**Prolyl 3-hydroxylase 2 (P3H2) in Gallus gallus [Q6JHU7]**

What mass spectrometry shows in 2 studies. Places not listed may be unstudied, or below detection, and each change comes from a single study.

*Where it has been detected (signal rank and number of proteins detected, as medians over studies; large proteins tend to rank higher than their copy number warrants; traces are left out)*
• embryonic fibroblasts [#610 of 2300 (1 study)]

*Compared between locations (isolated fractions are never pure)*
• Gallus gallus embryo cells; migrasomes (collagen) vs cell body: 1.9× higher (n=3)
• Gallus gallus embryo cells; migrasomes (trypsin) vs cell body: 1.9× higher (n=2)